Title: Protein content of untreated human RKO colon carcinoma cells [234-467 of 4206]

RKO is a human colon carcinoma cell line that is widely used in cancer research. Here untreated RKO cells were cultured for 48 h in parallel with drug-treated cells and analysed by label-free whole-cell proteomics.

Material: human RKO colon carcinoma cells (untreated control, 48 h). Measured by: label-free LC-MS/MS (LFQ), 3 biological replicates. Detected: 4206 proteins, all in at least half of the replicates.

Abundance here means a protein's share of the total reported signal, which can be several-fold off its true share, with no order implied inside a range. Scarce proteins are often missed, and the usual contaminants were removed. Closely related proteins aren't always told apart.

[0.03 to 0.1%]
Gene	Protein name
AARS1	Alanine--tRNA ligase, cytoplasmic
ABCE1	ATP-binding cassette sub-family E member 1
ABRACL	Costars family protein ABRACL
ACAT2	Acetyl-CoA acetyltransferase, cytosolic
ACO2	Aconitate hydratase, mitochondrial
ACOT7	Cytosolic acyl coenzyme A thioester hydrolase
ACTB	Actin, cytoplasmic 1
ACTR3	Actin-related protein 3
AHSA1	Activator of 90 kDa heat shock protein ATPase homolog 1
AK2	Adenylate kinase 2, mitochondrial
ALDH18A1	Delta-1-pyrroline-5-carboxylate synthase
ALYREF	THO complex subunit 4
ANP32B	Acidic leucine-rich nuclear phosphoprotein 32 family member B
ANXA6	Annexin A6
API5	Apoptosis inhibitor 5
ARHGDIA	Rho GDP-dissociation inhibitor 1
ASNS	Asparagine synthetase [glutamine-hydrolyzing]
ATP2A2	Sarcoplasmic/endoplasmic reticulum calcium ATPase 2
BAG2	BAG family molecular chaperone regulator 2
CAD	Multifunctional protein CAD
CALU	Calumenin
CAPRIN1	Caprin-1
CAPZB	F-actin-capping protein subunit beta
CBR1	Carbonyl reductase [NADPH] 1
CBX3	Chromobox protein homolog 3
CDC37	Hsp90 co-chaperone Cdc37
CNDP2	Cytosolic non-specific dipeptidase
COPG1	Coatomer subunit gamma-1
COPS4	COP9 signalosome complex subunit 4
COPZ1	Coatomer subunit zeta-1
CS	Citrate synthase, mitochondrial
DBI	Acyl-CoA-binding protein
DBN1	Drebrin
DCTN2	Dynactin subunit 2
DDB1	DNA damage-binding protein 1
DDOST	Dolichyl-diphosphooligosaccharide--protein glycosyltransferase 48 kDa subunit
DDT/DDTL	D-dopachrome decarboxylase
DDX17	Probable ATP-dependent RNA helicase DDX17
DDX39B	Spliceosome RNA helicase DDX39B
DHX15	ATP-dependent RNA helicase DHX15
DKC1	H/ACA ribonucleoprotein complex subunit DKC1
DLD	Dihydrolipoyl dehydrogenase, mitochondrial
DNM1L	Dynamin-1-like protein
DPYSL2	Dihydropyrimidinase-related protein 2
ECPAS	Proteasome adapter and scaffold protein ECM29
EIF2S1	Eukaryotic translation initiation factor 2 subunit 1
EIF2S3/EIF2S3B	Eukaryotic translation initiation factor 2 subunit 3
EIF3C/EIF3CL	Eukaryotic translation initiation factor 3 subunit C
EIF3G	Eukaryotic translation initiation factor 3 subunit G
EIF4A3	Eukaryotic initiation factor 4A-III
EIF4G1	Eukaryotic translation initiation factor 4 gamma 1
EIF4H	Eukaryotic translation initiation factor 4H
ENO2	Gamma-enolase
ESYT1	Extended synaptotagmin-1
ETFA	Electron transfer flavoprotein subunit alpha, mitochondrial
FBL	rRNA 2'-O-methyltransferase fibrillarin
FH	Fumarate hydratase, mitochondrial
FLNB	Filamin-B
FSCN1	Fascin
FUBP1	Far upstream element-binding protein 1
FUS	RNA-binding protein FUS
G3BP1	Ras GTPase-activating protein-binding protein 1
GANAB	Neutral alpha-glucosidase AB
GARS1	Glycine--tRNA ligase
GLO1	Lactoylglutathione lyase
GLRX3	Glutaredoxin-3
GLS	Glutaminase kidney isoform, mitochondrial
GMPS	GMP synthase [glutamine-hydrolyzing]
GNB2	Guanine nucleotide-binding protein G(I)/G(S)/G(T) subunit beta-2
GRPEL1	GrpE protein homolog 1, mitochondrial
GSPT1	Eukaryotic peptide chain release factor GTP-binding subunit ERF3A
GSTO1	Glutathione S-transferase omega-1
GYS1	Glycogen [starch] synthase, muscle
H2AZ2/H2AZ1	Histone H2A.V
H2BC21/H2BC11/H2BC3/…	Histone H2B type 2-E
HADHB	Trifunctional enzyme subunit beta, mitochondrial
HARS1	Histidine--tRNA ligase, cytoplasmic
HMGB2	High mobility group protein B2
HNRNPDL	Heterogeneous nuclear ribonucleoprotein D-like
HSD17B10	3-hydroxyacyl-CoA dehydrogenase type-2
HSPA4L	Heat shock 70 kDa protein 4L
HSPA6/HSPA7	Heat shock 70 kDa protein 6
IARS1	Isoleucine--tRNA ligase, cytoplasmic
ILF2	Interleukin enhancer-binding factor 2
IMPDH1	Inosine-5'-monophosphate dehydrogenase 1
IPO5	Importin-5
IQGAP1	Ras GTPase-activating-like protein IQGAP1
JPT1	Jupiter microtubule associated homolog 1
KHDRBS1	KH domain-containing, RNA-binding, signal transduction-associated protein 1
KIF5B	Kinesin-1 heavy chain
KPNA2	Importin subunit alpha-1
KTN1	Kinectin
LAP3	Cytosol aminopeptidase
LARS1	Leucine--tRNA ligase, cytoplasmic
LETM1	Mitochondrial proton/calcium exchanger protein
LGALS1	Galectin-1
LMNB2	Lamin-B2
LTA4H	Leukotriene A-4 hydrolase
MACROH2A1	Core histone macro-H2A.1
MAP4	Microtubule-associated protein 4
MARS1	Methionine--tRNA ligase, cytoplasmic
MCM2	DNA replication licensing factor MCM2
MCM3	DNA replication licensing factor MCM3
MCM5	DNA replication licensing factor MCM5
MCM6	DNA replication licensing factor MCM6
MCM7	DNA replication licensing factor MCM7
MDH1	Malate dehydrogenase, cytoplasmic
METAP1	Methionine aminopeptidase 1
MKI67	Proliferation marker protein Ki-67
MTAP	S-methyl-5'-thioadenosine phosphorylase
MYL6	Myosin light polypeptide 6
NACA	Nascent polypeptide-associated complex subunit alpha, muscle-specific form
NAMPT	Nicotinamide phosphoribosyltransferase
NANS	N-acetylneuraminate-9-phosphate synthase
NARS1	Asparagine--tRNA ligase, cytoplasmic
NASP	Nuclear autoantigenic sperm protein
NOP56	Nucleolar protein 56
NOP58	Nucleolar protein 58
NPEPPS	Puromycin-sensitive aminopeptidase
NSUN2	RNA cytosine C(5)-methyltransferase NSUN2
NUDC	Nuclear migration protein nudC
NUMA1	Nuclear mitotic apparatus protein 1
NUTF2	Nuclear transport factor 2
OAT	Ornithine aminotransferase, mitochondrial
OLA1	Obg-like ATPase 1
PA2G4	Proliferation-associated protein 2G4
PCBP2	Poly(rC)-binding protein 2
PDCD5	Programmed cell death protein 5
PDCD6IP	Programmed cell death 6-interacting protein
PFDN5	Prefoldin subunit 5
PLIN3	Perilipin-3
PMPCA	Mitochondrial-processing peptidase subunit alpha
PPID	Peptidyl-prolyl cis-trans isomerase D
PPP1CA	Serine/threonine-protein phosphatase PP1-alpha catalytic subunit
PRDX4	Peroxiredoxin-4
PRDX5	Peroxiredoxin-5, mitochondrial
PRKCSH	Glucosidase 2 subunit beta
PRPF8	Pre-mRNA-processing-splicing factor 8
PRPS1	Ribose-phosphate pyrophosphokinase 1
PSAT1	Phosphoserine aminotransferase
PSMA1	Proteasome subunit alpha type-1
PSMA2	Proteasome subunit alpha type-2
PSMA3	Proteasome subunit alpha type-3
PSMA5	Proteasome subunit alpha type-5
PSMA7	Proteasome subunit alpha type-7
PSMB1	Proteasome subunit beta type-1
PSMC2	26S proteasome regulatory subunit 7
PSMC3	26S proteasome regulatory subunit 6A
PSMC5	26S proteasome regulatory subunit 8
PSMC6	26S proteasome regulatory subunit 10B
PSMD1	26S proteasome non-ATPase regulatory subunit 1
PSMD13	26S proteasome non-ATPase regulatory subunit 13
PSMD3	26S proteasome non-ATPase regulatory subunit 3
PSMD7	26S proteasome non-ATPase regulatory subunit 7
PSME1	Proteasome activator complex subunit 1
PSME3	Proteasome activator complex subunit 3
PTGES3	Prostaglandin E synthase 3
PTMA	Prothymosin alpha
PUF60	Poly(U)-binding-splicing factor PUF60
QARS1	Glutamine--tRNA ligase
RAB1A	Ras-related protein Rab-1A
RAB7A	Ras-related protein Rab-7a
RANBP1	Ran-specific GTPase-activating protein
RANGAP1	Ran GTPase-activating protein 1
RAP1B/RAP1BL	Ras-related protein Rap-1b
RARS1	Arginine--tRNA ligase, cytoplasmic
RBBP4	Histone-binding protein RBBP4
RBMX	RNA-binding motif protein, X chromosome
RNH1	Ribonuclease inhibitor
RPL11	Large ribosomal subunit protein uL5
RPL13	Large ribosomal subunit protein eL13
RPL13A	Large ribosomal subunit protein uL13
RPL14	Large ribosomal subunit protein eL14
RPL18	Large ribosomal subunit protein eL18
RPL19	Large ribosomal subunit protein eL19
RPL21	Large ribosomal subunit protein eL21
RPL23A	Large ribosomal subunit protein uL23
RPL26	Large ribosomal subunit protein uL24
RPL27A	Large ribosomal subunit protein uL15
RPL28	Large ribosomal subunit protein eL28
RPL31	Large ribosomal subunit protein eL31
RPL35	Large ribosomal subunit protein uL29
RPL9	Large ribosomal subunit protein uL6
RPN1	Dolichyl-diphosphooligosaccharide--protein glycosyltransferase subunit 1
RPS11	Small ribosomal subunit protein uS17
RPS16	Small ribosomal subunit protein uS9
RPS20	Small ribosomal subunit protein uS10
RPS21	Small ribosomal subunit protein eS21
RPS25	Small ribosomal subunit protein eS25
RPS8	Small ribosomal subunit protein eS8
RPS9	Small ribosomal subunit protein uS4
RTCB	RNA-splicing ligase RtcB homolog
RUVBL1	RuvB-like 1
RUVBL2	RuvB-like 2
S100A11	Protein S100-A11
SARS1	Serine--tRNA ligase, cytoplasmic
SERBP1	SERPINE1 mRNA-binding protein 1
SF3B1	Splicing factor 3B subunit 1
SF3B2	Splicing factor 3B subunit 2
SF3B3	Splicing factor 3B subunit 3
SLC25A3	Solute carrier family 25 member 3
SND1	Staphylococcal nuclease domain-containing protein 1
SNRPD3	Small nuclear ribonucleoprotein Sm D3
SRP14	Signal recognition particle 14 kDa protein
SRRM2	Serine/arginine repetitive matrix protein 2
SRSF3	Serine/arginine-rich splicing factor 3
SRSF7	Serine/arginine-rich splicing factor 7
SSBP1	Single-stranded DNA-binding protein, mitochondrial
SSRP1	FACT complex subunit SSRP1
ST13/ST13P4	Hsc70-interacting protein
STOML2	Stomatin-like protein 2, mitochondrial
STRAP	Serine-threonine kinase receptor-associated protein
SUPT16H	FACT complex subunit SPT16
SYNE1	Nesprin-1
TBCA	Tubulin-specific chaperone A
TMPO	Lamina-associated polypeptide 2, isoform alpha
TMSB10	Thymosin beta-10
TNPO1	Transportin-1
TOP1	DNA topoisomerase 1
TPD52L2	Tumor protein D54
TPR	Nucleoprotein TPR
TPT1	Translationally-controlled tumor protein
TRAP1	Heat shock protein 75 kDa, mitochondrial
TXNDC5	Thioredoxin domain-containing protein 5
TXNL1	Thioredoxin-like protein 1
UQCRC1	Cytochrome b-c1 complex subunit 1, mitochondrial
USP14	Ubiquitin carboxyl-terminal hydrolase 14
USP5	Ubiquitin carboxyl-terminal hydrolase 5
VARS1	Valine--tRNA ligase
VCL	Vinculin
VDAC2	Non-selective voltage-gated ion channel VDAC2
XPO1	Exportin-1
YARS1	Tyrosine--tRNA ligase, cytoplasmic
YWHAH	14-3-3 protein eta